Title: Arf-GAP with coiled-coil, ANK repeat and PH domain-containing protein 2 (ACAP2), Homo sapiens (entries 1 to 219 of 659)

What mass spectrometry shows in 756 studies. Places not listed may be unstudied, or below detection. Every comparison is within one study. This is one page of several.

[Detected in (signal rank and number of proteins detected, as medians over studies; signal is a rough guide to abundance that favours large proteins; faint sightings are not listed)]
HSMM-C3 cells  #160 of 4100 (1 study)
K029A cells  #460 of 6600 (1 study)
RH36 cells  #370 of 4300 (1 study)
H226 cells  #400 of 3100 (1 study)
ascending colon  #390 of 2300 (1 study)
OCI-Ly1 cells  #830 of 7900 (1 study)
neutrophils  #530 of 2900 (5 studies, 460 to 1100)
fibroblasts (Homo sapiens with Murine respirovirus)  #870 of 7300 (1 study)
NCI-H929 cells  #940 of 8500 (1 study)
pancreatic stellate cells  #660 of 4200 (1 study)
COR-L24 cells  #970 of 8500 (1 study)
MRC-5 cells (Homo sapiens with Simian adenovirus Y25 with Severe acute respiratory syndrome coronavirus 2)  #820 of 5900 (1 study)
CHME3 cells  #660 of 3800 (1 study)
B cells  #740 of 4400 (2 studies, 370 to 1100)
THP-1 macrophages (Homo sapiens with Vaccinia virus)  #960 of 7200 (1 study)
HFFF-TERT fibroblasts (Homo sapiens with human cytomegalovirus)  #920 of 5800 (1 study)
bone marrow leukemic blasts  #570 of 2200 (1 study)
SK-MEL-28 cells  #1300 of 11000 (1 study)
Ishikawa cells  #920 of 5400 (2 studies, 720 to 1100)
blood neutrophils  #790 of 4000 (7 studies, 320 to 1300)
OECM-1 cells  #1000 of 6700 (1 study)
OMM2.5 cells  #750 of 3400 (1 study)
ovarian clear cell carcinoma cells  #1000 of 6100 (1 study)
blood platelets  #800 of 3700 (2 studies, 790 to 820)
iPSC-derived retinal pigment epithelium  #1200 of 7600 (1 study)
TEX cells  #1100 of 6800 (1 study)
osteoblasts  #1200 of 7100 (1 study)
HFFF-TERT fibroblasts (Homo sapiens with Human betaherpesvirus 5)  #1200 of 7000 (2 studies, 1100 to 1300)
pleura  #1100 of 5500 (1 study)
imBMEP-A cells  #860 of 3500 (1 study)
NALM-6 cells  #1300 of 8100 (1 study)
MCF7 and T47D cells  #1300 of 7400 (1 study)
SEM cells  #1300 of 8100 (1 study)
foreskin fibroblasts  #1300 of 7200 (1 study)
U1 cells (Homo sapiens with Human immunodeficiency virus 1)  #1200 of 6400 (1 study)
synovial membrane  #1300 of 7000 (1 study)
peripheral blood mononuclear cells  #1200 of 5900 (5 studies, 720 to 2500)
BT-20 cells  #1400 of 8100 (1 study)
dermal interstitial fluid  #490 of 900 (1 study)
intermediate monocytes  #1100 of 4100 (1 study)
fibroblasts (Homo sapiens with human cytomegalovirus)  #1400 of 6600 (1 study)
HFFF-TERT fibroblasts  #1400 of 6900 (2 studies, 1300 to 1500)
HLE-B3 cells  #1100 of 4600 (1 study)
midbrain organoids  #1300 of 6300 (1 study)
GSC456 glioblastoma stem cells  #1400 of 7000 (1 study)
mesangial cells  #1400 of 6800 (1 study)
KBM-7 cells  #1500 of 7500 (1 study)
HFFF-TERT fibroblasts (Homo sapiens with Vaccinia virus)  #1500 of 6900 (2 studies, 1300 to 1600)
HFFF2 cells (Homo sapiens with Human betaherpesvirus 5)  #1400 of 6800 (1 study)
JJN-3 cells  #1600 of 8400 (1 study)
pelvis bone marrow  #1300 of 5500 (1 study)
LM2 cells  #1500 of 7400 (1 study)
SK-BR-3 cells  #1300 of 5700 (2 studies, 1100 to 1600)
mammary epithelial and breast cancer cell lines  #1200 of 4300 (1 study)
3D bone model  #1100 of 3300 (1 study)
HFFF2 cells  #1500 of 6700 (1 study)
GP2d cells  #1500 of 6200 (1 study)
CD34+ hematopoietic stem/progenitor cells  #1600 of 7000 (1 study)
urothelial cells (Homo sapiens with BK polyomavirus)  #1700 of 7500 (1 study)
monocyte-derived macrophages  #1500 of 5700 (7 studies, 530 to 3700)
urothelial cells  #1700 of 7500 (1 study)
SW1463 cells  #1800 of 8600 (1 study)
SW1990 cells  #1700 of 7000 (1 study)
iPSC-derived microglia  #1600 of 6500 (3 studies, 940 to 2400)
MO3.13 cells  #820 of 1600 (1 study)
cultured adipocytes  #1600 of 6000 (1 study)
soleus muscle  #1500 of 5800 (1 study)
A-498 cells  #1700 of 7400 (1 study)
MDA-MB-231-LM2 cells  #1500 of 5600 (1 study)
LNCaP AI cells  #1700 of 6700 (1 study)
LPS141 cells  #1700 of 6600 (1 study)
lung tumor  #1700 of 6600 (3 studies, 690 to 3500)
giant cell tumor of bone cells  #1800 of 7000 (1 study)
memory T cells  #1600 of 5500 (1 study)
low-grade serous ovarian cancer cells  #1300 of 3400 (1 study)
bronchoalveolar lavage fluid  #1500 of 4600 (1 study)
skeletal muscle fibers  #1200 of 2800 (2 studies, 700 to 1600)
prefrontal cortex  #2000 of 8500 (1 study)
RD cells  #1900 of 7700 (2 studies, 94 to 3800)
gingival fibroblasts (Homo sapiens with Human alphaherpesvirus 1)  #1600 of 5200 (1 study)
cervical squamous cell carcinoma cells  #1800 of 6300 (1 study)
hematopoietic stem cells  #1300 of 3500 (1 study)
MRC-5 cells  #1600 of 4700 (2 studies, 800 to 2300)
vertebra bone marrow  #1700 of 5400 (1 study)
renal proximal tubular epithelial cells  #2000 of 7500 (1 study)
tumor  #1800 of 6200 (1 study)
pancreatic tumor  #2100 of 8200 (2 studies, 1900 to 2300)
OCI-AML2 cells  #1700 of 5200 (2 studies, 1600 to 1700)
renal proximal tubular epithelial cells (Homo sapiens with BK polyomavirus)  #2000 of 7500 (1 study)
MNT-1 cells  #1700 of 5800 (2 studies, 860 to 2600)
osteosarcoma cells  #1900 of 7100 (1 study)
kidney tubular epithelial cells  #2200 of 9200 (1 study)
OCI cells  #1300 of 2900 (1 study)
MOLT-4 cells  #1700 of 5600 (2 studies)
circulating osteoprogenitor cells  #1200 of 2900 (1 study)
T47D cells  #1600 of 4800 (7 studies, 430 to 2100)
cultured breast cell line  #2000 of 6900 (1 study)
SNU-C5 cells (Homo sapiens with Escherichia coli)  #2300 of 9100 (1 study)
HCCLM3 cells  #1800 of 5800 (1 study)
MIA PaCa-2 cells  #1900 of 6100 (7 studies, 1100 to 2900)
pericytes  #1900 of 6500 (1 study)
monocytes  #1300 of 2900 (4 studies, 1100 to 1700)
WI-38 cells  #1200 of 2500 (1 study)
fibroblasts  #2000 of 7000 (4 studies, 870 to 4300)
Ewing sarcoma cells  #2000 of 7300 (1 study)
pancreatic neuroendocrine neoplasm  #2000 of 7000 (1 study)
mesenchymal stem cells  #2000 of 6900 (2 studies, 2000 to 2100)
MEL202 R625G-DEG cells  #2200 of 7900 (1 study)
BJ-5ta cells  #2000 of 6400 (1 study)
low-density neutrophils  #1400 of 3200 (1 study)
SNU-C5 cells  #2200 of 8000 (1 study)
U937 cells  #1900 of 5800 (5 studies, 650 to 2500)
ML-2 cells  #1900 of 5800 (1 study)
Ramos cells  #1800 of 5500 (4 studies, 1500 to 2100)
monocytes (Homo sapiens with Zika virus)  #1300 of 2800 (1 study)
BT-549 cells  #2100 of 7000 (3 studies, 1700 to 3300)
1BR3-hTERT cells  #2100 of 7400 (1 study)
naive T cells  #1800 of 5400 (1 study)
AML blasts  #1900 of 5800 (2 studies, 1400 to 2400)
tumor pericytes  #1900 of 5600 (1 study)
RKO cells  #2000 of 6500 (6 studies, 670 to 3000)
SaOS-2 cells  #2100 of 7000 (1 study)
T-ALL cells  #2200 of 7500 (1 study)
HL-60 cells  #1900 of 5700 (3 studies, 1000 to 2600)
embryoid bodies  #2200 of 7200 (1 study)
lentoid bodies  #2400 of 8700 (1 study)
bone marrow mesenchymal stem cells  #1900 of 5500 (2 studies, 1500 to 2300)
macrophages  #1600 of 3900 (1 study)
vertebra  #2000 of 5700 (1 study)
pericytes (Homo sapiens with Human immunodeficiency virus 1 with Severe acute respiratory syndrome coronavirus 2)  #2100 of 6500 (1 study)
NCI-H1568 cells  #2200 of 7200 (1 study)
TIG-3 cells  #2100 of 6700 (1 study)
sputum  #1300 of 2600 (1 study)
MM.1S cells  #2000 of 5600 (8 studies, middle half 1400 to 2500)
platelets  #1600 of 3500 (4 studies, 1300 to 1700)
skull bone marrow  #1800 of 4300 (1 study)
skeletal muscle myotubes  #1600 of 3400 (2 studies, 1100 to 2000)
pericytes (Homo sapiens with Severe acute respiratory syndrome coronavirus 2)  #2100 of 6500 (1 study)
LS180 cells  #2800 of 11000 (1 study)
Calu-3 cells (Homo sapiens with Severe acute respiratory syndrome coronavirus 2)  #2300 of 7400 (4 studies, 1700 to 3200)
A549-ACE2 cells (Homo sapiens with Severe acute respiratory syndrome coronavirus 2)  #2100 of 6300 (1 study)
esophagus  #1800 of 4600 (4 studies, 860 to 2700)
lymphoblastoid cells  #1600 of 3600 (2 studies, 1200 to 2000)
organotypic epidermis  #2200 of 6700 (1 study)
SUM159PT cells  #2200 of 6400 (3 studies, 1500 to 2900)
CD4+CCR6+ T cells  #1900 of 5000 (1 study)
placenta barrier model  #2300 of 7000 (1 study)
HPAC cells  #2100 of 6100 (1 study)
leukemic stem/progenitor cells  #2400 of 7800 (1 study)
SCaBER cells  #2000 of 5400 (1 study)
Panc 10.05 cells  #2000 of 5500 (1 study)
RC-K8 cells  #2400 of 7800 (1 study)
OE33 cells  #1900 of 4600 (2 studies, 1500 to 2300)
retinal pigment epithelium  #2400 of 7100 (1 study)
SCC13 cells  #1800 of 4400 (1 study)
glioma stem cells  #2400 of 7000 (3 studies, 2300 to 4900)
WM239A cells  #2400 of 7200 (1 study)
naive B cells  #1600 of 3300 (2 studies, 1200 to 2000)
dermal microvascular endothelial cells  #2300 of 6700 (2 studies, 1500 to 3100)
metastatic pancreatic ductal adenocarcinoma tumor  #2400 of 7000 (1 study)
mature monocyte-derived dendritic cells (Homo sapiens with human herpesvirus 1)  #1700 of 3800 (1 study)
lymphoma cell lines  #2700 of 9100 (1 study)
HCC1937 cells  #1800 of 4100 (1 study)
mobilized peripheral blood CD34+ cells  #2600 of 8300 (1 study)
mature monocyte-derived dendritic cells  #1700 of 3800 (1 study)
aortic smooth muscle cells  #2100 of 5300 (1 study)
KMS-34 cells  #2000 of 4700 (1 study)
OKF6/TERT1 cells  #1800 of 4100 (1 study)
CD8+ T cell clones  #1600 of 2800 (1 study)
Panc-1 cells  #2400 of 6600 (5 studies, 1100 to 3300)
THP-1 macrophages  #2000 of 4900 (7 studies, 900 to 3300)
KG-1 cells  #2300 of 6000 (1 study)
skin fibroblasts  #2000 of 4500 (6 studies, 1400 to 2900)
HT-1080 cells  #2100 of 5000 (5 studies, 1300 to 3300)
synovial fibroblasts  #2300 of 6000 (1 study)
AsPC-1 cells  #2200 of 5300 (2 studies, 1900 to 2400)
nasal mucosa  #1900 of 4000 (1 study)
gastric cancer cell lines  #2500 of 7500 (1 study)
Hs 578T cells  #2200 of 5600 (2 studies, 2100 to 2300)
stratum corneum  #1800 of 3500 (1 study)
NCI-H838 cells  #1700 of 3100 (1 study)
bone marrow mesenchymal stromal cells  #2300 of 5800 (1 study)
T cells  #1900 of 4000 (5 studies, 1100 to 3100)
kidney tubulointerstitium  #2500 of 6800 (1 study)
patient-derived tumoroids  #2400 of 6600 (1 study)
monocyte-derived mature dendritic cells  #1900 of 3900 (1 study)
A2780 cells  #2600 of 7300 (3 studies, 510 to 3600)
cardiac fibroblasts  #1900 of 3900 (1 study)
intestinal organoid monolayers (Homo sapiens with microbial community)  #2400 of 6300 (1 study)
microglia  #2600 of 7200 (1 study)
H1299 cells  #2600 of 7500 (2 studies, 1600 to 3700)
THP-1 cells  #2200 of 5500 (14 studies, middle half 2000 to 2600)
OCI-AML5 cells  #2300 of 5900 (1 study)
monocyte-derived mature dendritic cells (Homo sapiens with Human alphaherpesvirus 1)  #1900 of 3900 (1 study)
CD8+ T cells  #1400 of 2100 (1 study)
Mast97 cells  #2900 of 8700 (1 study)
MDA-MB-468 cells  #2500 of 6700 (3 studies, 2400 to 3900)
CD3+ T cells  #1700 of 3100 (1 study)
AC16 cells  #2500 of 6500 (2 studies, 1700 to 3200)
tonsil  #2200 of 5000 (1 study)
monocyte-derived mature dendritic cells (Homo sapiens with Human alphaherpesvirus 2)  #1900 of 3900 (1 study)
iPSC-derived macrophages  #2100 of 4500 (4 studies, 1500 to 2400)
articular chondrocytes  #2600 of 7200 (1 study)
A549-ACE2 cells  #2400 of 6300 (1 study)
H441 cells  #2700 of 7700 (2 studies, 2500 to 2900)
A549 cells (Homo sapiens with Simian adenovirus Y25 with Severe acute respiratory syndrome coronavirus 2)  #2500 of 6400 (1 study)
gingival crevicular fluid (Homo sapiens with microbial community)  #1500 of 2500 (1 study)
SIG-M5 cells  #2400 of 5800 (1 study)
tear fluid  #1800 of 3200 (2 studies, 1700 to 1800)
KM12L4a cells  #2300 of 5600 (1 study)
endothelial cells  #2000 of 4300 (1 study)
diffuse intrinsic pontine glioma cells  #1900 of 3800 (1 study)
dental pulp stem cells  #2100 of 4400 (1 study)
dermal fibroblasts  #2400 of 5800 (6 studies, 750 to 3000)
Mono-Mac-6 cells  #2400 of 6000 (1 study)
Jurkat cells  #2500 of 6500 (13 studies, middle half 2300 to 3600)
Caco-2 cells  #2400 of 6000 (4 studies, 1100 to 3200)
Patu-T cells  #1700 of 2800 (1 study)
cortical organoids  #2300 of 5400 (2 studies, 1900 to 2700)